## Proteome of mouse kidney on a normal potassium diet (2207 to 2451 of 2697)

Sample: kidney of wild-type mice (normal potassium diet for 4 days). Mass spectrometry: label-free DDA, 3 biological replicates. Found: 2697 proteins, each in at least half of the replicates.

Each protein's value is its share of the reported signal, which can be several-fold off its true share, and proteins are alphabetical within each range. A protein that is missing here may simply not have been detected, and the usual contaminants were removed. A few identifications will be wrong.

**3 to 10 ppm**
- Abcf1 ATP-binding cassette sub-family F member 1
- Abhd12 Lysophosphatidylserine lipase ABHD12
- Actr10 Actin-related protein 10
- Adam10 Disintegrin and metalloproteinase domain-containing protein 10
- Aga N(4)-(beta-N-acetylglucosaminyl)-L-asparaginase
- Akap12 A-kinase anchor protein 12
- Apoa2 Apolipoprotein A-II
- Arfgef1 Brefeldin A-inhibited guanine nucleotide-exchange protein 1
- Arhgef28 Rho guanine nucleotide exchange factor 28
- Arhgef7 Rho guanine nucleotide exchange factor 7
- Arl6ip5 PRA1 family protein 3
- Arpin Arpin
- Arvcf Splicing regulator ARVCF
- Asb9 Ankyrin repeat and SOCS box protein 9
- Aspscr1 Tether containing UBX domain for GLUT4
- Ate1 Arginyl-tRNA--protein transferase 1
- Atp6v0a1 V-type proton ATPase 116 kDa subunit a 1
- Atpaf1 ATP synthase mitochondrial F1 complex assembly factor 1
- Bax Apoptosis regulator BAX
- Bcs1l Mitochondrial chaperone BCS1
- Bgn Biglycan
- Bud31 Protein BUD31 homolog
- Cav1 Caveolin-1
- Ccdc93 Coiled-coil domain-containing protein 93
- Cd63 CD63 antigen
- Cd9 CD9 antigen
- Cfi Complement factor I
- Chd4 Chromodomain-helicase-DNA-binding protein 4
- Chmp1a Charged multivesicular body protein 1a
- Chtop Chromatin target of PRMT1 protein
- Clpb Mitochondrial disaggregase
- Cnn1 Calponin-1
- Commd3 COMM domain-containing protein 3
- Copg2 Coatomer subunit gamma-2
- Cops8 COP9 signalosome complex subunit 8
- Cox7c Cytochrome c oxidase subunit 7C, mitochondrial
- Cryzl1 Quinone oxidoreductase-like protein 1
- Csnk1a1 Casein kinase I isoform alpha
- Cul5 Cullin-5
- Cutc Copper homeostasis protein cutC homolog
- Cystm1 Cysteine-rich and transmembrane domain-containing protein 1
- Czib CXXC motif containing zinc binding protein
- Dad1 Dolichyl-diphosphooligosaccharide--protein glycosyltransferase subunit DAD1
- Ddx19a ATP-dependent RNA helicase DDX19A
- Ddx21 Nucleolar RNA helicase 2
- Dnajc19 Mitochondrial import inner membrane translocase subunit TIM14
- Dnajc8 DnaJ homolog subfamily C member 8
- Dnm3 Dynamin-3
- Dpm1 Dolichol-phosphate mannosyltransferase subunit 1
- Drg2 Developmentally-regulated GTP-binding protein 2
- Dtymk Thymidylate kinase
- Ebp 3-beta-hydroxysteroid-Delta(8),Delta(7)-isomerase
- Ecsit Evolutionarily conserved signaling intermediate in Toll pathway, mitochondrial
- Edf1 Endothelial differentiation-related factor 1
- Eef1e1 Eukaryotic translation elongation factor 1 epsilon-1
- Eif2a Eukaryotic translation initiation factor 2A
- Eif4g3 Eukaryotic translation initiation factor 4 gamma 3
- Emc2 ER membrane protein complex subunit 2
- Emcn Endomucin
- Epb41l2 Band 4.1-like protein 2
- Ergic1 Endoplasmic reticulum-Golgi intermediate compartment protein 1
- Exoc4 Exocyst complex component 4
- Exoc8 Exocyst complex component 8
- Fam114a2 Protein FAM114A2
- Fam98b Protein FAM98B
- Fars2 Phenylalanine--tRNA ligase, mitochondrial
- Fbp2 Fructose-1,6-bisphosphatase isozyme 2
- Fbxo22 F-box only protein 22
- Fetub Fetuin-B
- Fhl3 Four and a half LIM domains protein 3
- Fscn1 Fascin
- Fuca1 Tissue alpha-L-fucosidase
- Git2 ARF GTPase-activating protein GIT2
- Glb1l Beta-galactosidase-1-like protein
- Gmds GDP-mannose 4,6 dehydratase
- Gsk3a Glycogen synthase kinase-3 alpha
- Gys1 Glycogen [starch] synthase, muscle
- H2-K1/H2-D1 H-2 class I histocompatibility antigen, K-B alpha chain
- H2-Q10 H-2 class I histocompatibility antigen, Q10 alpha chain
- Hax1 HCLS1-associated protein X-1
- Hccs Holocytochrome c-type synthase
- Hip1r Huntingtin-interacting protein 1-related protein
- Hm13 Signal peptide peptidase
- Hmbs Porphobilinogen deaminase
- Hmga1 High mobility group protein HMG-I/HMG-Y
- Hmgcs2 Hydroxymethylglutaryl-CoA synthase, mitochondrial
- Huwe1 E3 ubiquitin-protein ligase HUWE1
- Icam1 Intercellular adhesion molecule 1
- Igfbp4 Insulin-like growth factor-binding protein 4
- Ighv1-72/Ighv1-62-3 Ig heavy chain V region 1-72
- Isg15 Ubiquitin-like protein ISG15
- Itgav Integrin alpha-V
- Itm2b Integral membrane protein 2B
- Klhdc7a Kelch domain-containing protein 7A
- Kpna3 Importin subunit alpha-4
- Krt19 Keratin, type I cytoskeletal 19
- Lancl1 Glutathione S-transferase LANCL1
- Lars1 Leucine--tRNA ligase, cytoplasmic
- Lbr Delta(14)-sterol reductase LBR
- Lgals3bp Galectin-3-binding protein
- Lims2 LIM and senescent cell antigen-like-containing domain protein 2
- Lrrc1 Leucine-rich repeat-containing protein 1
- Lsm2 U6 snRNA-associated Sm-like protein LSm2
- Lsm6 U6 snRNA-associated Sm-like protein LSm6
- Mapkapk2 MAP kinase-activated protein kinase 2
- Mbnl1/Mbnl2 Muscleblind-like protein 1
- Mcur1 Mitochondrial calcium uniporter regulator 1
- Mfn2 Mitofusin-2
- Mob1a/Mob1b MOB kinase activator 1A
- Mpdu1 Mannose-P-dolichol utilization defect 1 protein
- Mrpl12 Large ribosomal subunit protein bL12m
- Mrpl17 Large ribosomal subunit protein bL17m
- Mrpl22 Large ribosomal subunit protein uL22m
- Mrpl24 Large ribosomal subunit protein uL24m
- Mrpl38 Large ribosomal subunit protein mL38
- Mrpl48 Large ribosomal subunit protein mL48
- Mrpl49 Large ribosomal subunit protein mL49
- Mrps15 Small ribosomal subunit protein uS15m
- Mrps31 Small ribosomal subunit protein mS31
- Mtfr1l Mitochondrial fission regulator 1-like
- Mvd Diphosphomevalonate decarboxylase
- Myef2 Myelin expression factor 2
- Myo1b Unconventional myosin-Ib
- Naa15 N-alpha-acetyltransferase 15, NatA auxiliary subunit
- Naa50 N-alpha-acetyltransferase 50
- Ndufaf1 Complex I intermediate-associated protein 30, mitochondrial
- Ndufaf7 Protein arginine methyltransferase NDUFAF7, mitochondrial
- Nek7 Serine/threonine-protein kinase Nek7
- Nid1 Nidogen-1
- Nisch Nischarin
- Nlrx1 NLR family member X1
- Nop56 Nucleolar protein 56
- Nploc4 Nuclear protein localization protein 4 homolog
- Nrdc Nardilysin
- Nubpl Iron-sulfur cluster transfer protein NUBPL
- Nucb2 Nucleobindin-2
- Nudt7 Peroxisomal coenzyme A diphosphatase NUDT7
- Osbpl3 Oxysterol-binding protein-related protein 3
- Palld Palladin
- Pam16 Mitochondrial import inner membrane translocase subunit TIM16
- Paqr9 Membrane progesterone receptor epsilon
- Pcyt2 Ethanolamine-phosphate cytidylyltransferase
- Pdcd10 Programmed cell death protein 10
- Pdcd5 Programmed cell death protein 5
- Pdia5 Protein disulfide-isomerase A5
- Pecam1 Platelet endothelial cell adhesion molecule
- Pex11a Peroxisomal membrane protein 11A
- Pex11b Peroxisomal membrane protein 11B
- Phf5a PHD finger-like domain-containing protein 5A
- Plekhf2 Pleckstrin homology domain-containing family F member 2
- Pllp Plasmolipin
- Pnpla6 Patatin-like phospholipase domain-containing protein 6
- Ppp2r5e Serine/threonine-protein phosphatase 2A 56 kDa regulatory subunit epsilon isoform
- Ppp6r3 Serine/threonine-protein phosphatase 6 regulatory subunit 3
- Preb Guanine nucleotide-exchange factor SEC12
- Prkaa2 5'-AMP-activated protein kinase catalytic subunit alpha-2
- Prkaca cAMP-dependent protein kinase catalytic subunit alpha
- Prkra Interferon-inducible double-stranded RNA-dependent protein kinase activator A
- Prom1 Prominin-1
- Prpf31 U4/U6 small nuclear ribonucleoprotein Prp31
- Prpf40a Pre-mRNA-processing factor 40 homolog A
- Prune1 Exopolyphosphatase PRUNE1
- Ptpmt1 Phosphatidylglycerophosphatase and protein-tyrosine phosphatase 1
- Ptpn11 Tyrosine-protein phosphatase non-receptor type 11
- Rab3ip Rab-3A-interacting protein
- Rabggta Geranylgeranyl transferase type-2 subunit alpha
- Rabl6 Rab-like protein 6
- Rap1gds1 Rap1 GTPase-GDP dissociation stimulator 1
- Rapgef5 Rap guanine nucleotide exchange factor 5
- Rbm25 RNA-binding protein 25
- Rbm3 RNA-binding protein 3
- Rbp1 Retinol-binding protein 1
- Rbpms RNA-binding protein with multiple splicing
- Rcc1 Regulator of chromosome condensation
- Rfk Riboflavin kinase
- Rigi Antiviral innate immune response receptor RIG-I
- Rimoc1 RAB7A-interacting MON1-CCZ1 complex subunit 1
- Rnase4 Ribonuclease 4
- Rnf114 E3 ubiquitin-protein ligase RNF114
- Rprd1b/Rprd1a Regulation of nuclear pre-mRNA domain-containing protein 1B
- Rragc/Rragd Ras-related GTP-binding protein C
- Rras Ras-related protein R-Ras
- S100a10 Protein S100-A10
- Sccpdh Saccharopine dehydrogenase-like oxidoreductase
- Scyl2 SCY1-like protein 2
- Sec16a Protein transport protein Sec16A
- Selenof Selenoprotein F
- Serpina3m Serine protease inhibitor A3M
- Setd3 Actin-histidine N-methyltransferase
- Slc10a2 Ileal sodium/bile acid cotransporter
- Slc12a6 Solute carrier family 12 member 6
- Slc12a9 Solute carrier family 12 member 9
- Slc22a4 Solute carrier family 22 member 4
- Slc25a17 Peroxisomal membrane protein PMP34
- Slc2a5 Solute carrier family 2, facilitated glucose transporter member 5
- Slc30a9 Proton-coupled zinc antiporter SLC30A9, mitochondrial
- Slc33a1 Acetyl-coenzyme A transporter 1
- Slk STE20-like serine/threonine-protein kinase
- Smarca2 SWI/SNF-related matrix-associated actin-dependent regulator of chromatin subfamily A member 2
- Smarcc2/Smarcc1 SWI/SNF complex subunit SMARCC2
- Smc1a Structural maintenance of chromosomes protein 1A
- Smc3 Structural maintenance of chromosomes protein 3
- Smim24 Small integral membrane protein 24
- Smu1 WD40 repeat-containing protein SMU1
- Snrpa1 U2 small nuclear ribonucleoprotein A'
- Snta1 Alpha-1-syntrophin
- Snx7 Sorting nexin-7
- Spag9 C-Jun-amino-terminal kinase-interacting protein 4
- Spryd4 SPRY domain-containing protein 4
- Srp54 Signal recognition particle subunit SRP54
- Srp9 Signal recognition particle 9 kDa protein
- Stam Signal transducing adapter molecule 1
- Stat3 Signal transducer and activator of transcription 3
- Strn4 Striatin-4
- Stx12 Syntaxin-12
- Syap1 Synapse-associated protein 1
- Tacstd2 Tumor-associated calcium signal transducer 2
- Tars2 Threonine--tRNA ligase, mitochondrial
- Tax1bp3 Tax1-binding protein 3
- Tbc1d1 TBC1 domain family member 1
- Tes Testin
- Tial1 Nucleolysin TIAR
- Timm23 Mitochondrial import inner membrane translocase subunit Tim23
- Tjp1 Tight junction protein 1
- Tmem14c Transmembrane protein 14C
- Tmem19 Transmembrane protein 19
- Tmx2 Thioredoxin-related transmembrane protein 2
- Tom1l2 TOM1-like protein 2
- Top1 DNA topoisomerase 1
- Tpr Nucleoprotein TPR
- Trmt10c tRNA methyltransferase 10 homolog C
- Ttll12 Tubulin--tyrosine ligase-like protein 12
- Ubtf Nucleolar transcription factor 1
- Usp15 Ubiquitin carboxyl-terminal hydrolase 15
- Vac14 Protein VAC14 homolog
- Vmp1 Vacuole membrane protein 1
- Vps36 Vacuolar protein-sorting-associated protein 36
- Vps4a Vacuolar protein sorting-associated protein 4A
- Vta1 Vacuolar protein sorting-associated protein VTA1 homolog
- Vtn Vitronectin
- Washc4 WASH complex subunit 4
- Wdfy1 WD repeat and FYVE domain-containing protein 1
- Yme1l1 ATP-dependent zinc metalloprotease YME1L1
- Ythdf1/Ythdf2/Ythdf3 YTH domain-containing family protein 1
- Zbtb8os Protein archease